**Escherichia coli hybO, Hydrogenase-2 small chain [P69741]**

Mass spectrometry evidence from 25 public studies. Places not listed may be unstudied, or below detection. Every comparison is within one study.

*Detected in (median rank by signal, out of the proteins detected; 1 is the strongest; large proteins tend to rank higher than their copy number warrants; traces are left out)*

• cultured cells  #850 of 1900 (20 studies, middle half 650 to 1100)
• cultured cells (Escherichia coli with Escherichia phage hildybeyeler)  #960 of 2400 (1 study)
• biofilm  #1300 of 2400 (1 study)

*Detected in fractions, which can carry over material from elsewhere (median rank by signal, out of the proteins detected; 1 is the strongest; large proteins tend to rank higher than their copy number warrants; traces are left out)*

• cultured cells, Tris/Triton X-100-soluble fraction  #150 of 820 (1 study)
• cultured cells, insoluble fraction  #250 of 1900 (1 study)
• cultured cells, inclusion bodies  #290 of 1100 (1 study)

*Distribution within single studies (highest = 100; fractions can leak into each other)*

• fractions of cultured cells: Tris/Triton X-100-soluble fraction 100, Tris/SDS-soluble fraction 30

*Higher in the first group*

• Escherichia coli MG1655 cells grown in LB | dnaKJ and lon deletion vs wild type | 1.5× (n=2)
• Escherichia coli K-12 DH5α cells grown in M9LB medium | early stationary phase vs exponential phase | 9.5× (n=3)
• Escherichia coli ATCC 25922 grown to early stationary phase in Mueller-Hinton broth | nitroxoline-resistant mutant M7 vs wild type | 1.7× (n=4)
• Escherichia coli ATCC 25922 grown to early stationary phase in Mueller-Hinton broth | nitroxoline-resistant mutant M10 vs wild type | 1.5× (n=4)
• Escherichia coli BW25113 cells grown anaerobically in LB with nitrate | tusA deletion vs wild type | 3.2× (n=3)
• Escherichia coli BW25113 cells grown anaerobically in LB with nitrate | mnmA deletion vs wild type | 1.9× (n=3)
• Escherichia coli BW25113 cells grown in Mueller Hinton broth, exponential phase | tolC ybjP double deletion vs wild type, exponential phase | 1.7× (n=3)

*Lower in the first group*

• uropathogenic Escherichia coli CFT073 cells grown in MOPS glucose minimal medium | fur deletion vs wild type, anaerobic growth | 26× (n=3)
• uropathogenic Escherichia coli CFT073 cells grown in MOPS glucose minimal medium | aerobic vs anaerobic growth, wild type | 31× (n=3)
• Escherichia coli K-12 MG1655 cells grown in MOPS glucose minimal medium | fur deletion vs wild type, anaerobic growth | 38× (n=3)
• Escherichia coli K-12 MG1655 cells grown in MOPS glucose minimal medium | aerobic vs anaerobic growth, wild type | 300× (n=3)
• Escherichia coli ATCC 25922 cultures in LB medium | recA deletion vs wild type, both treated with ciprofloxacin | 3.2× (n=6)
• Escherichia coli BW25113 cells grown anaerobically in LB with nitrate | 2,2'-dipyridyl (iron chelation) vs no chelator, in tusA deletion | quantified only in ΔtusA (n=3)

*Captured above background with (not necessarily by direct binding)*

• anti-FLAG pull-downs from Escherichia coli K12 lysate with TEV elution | RpoB-SPA pull-down vs untagged K12 mock pull-down | quantified only in RpoB bait (n=3, technical repeats)

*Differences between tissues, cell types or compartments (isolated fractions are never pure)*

• Escherichia coli K-12 MG1655 cells grown in LB to early stationary phase | Tris/Triton X-100-soluble fraction vs Tris-soluble fraction | quantified only in Triton-soluble (n=3)
• Escherichia coli K-12 MG1655 cells grown in LB to early stationary phase | Tris/SDS-soluble fraction vs Tris-soluble fraction | quantified only in SDS-soluble (n=3)